Apis mellifera LOC413627 Regucalcin

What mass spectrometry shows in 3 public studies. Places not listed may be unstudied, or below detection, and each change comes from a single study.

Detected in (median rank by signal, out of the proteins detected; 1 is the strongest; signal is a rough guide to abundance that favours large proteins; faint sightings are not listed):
* venom [rank 130 of 450 (1 study)]
* whole body [rank 400 of 1700 (1 study)]
* sperm [rank 1400 of 3400 (1 study)]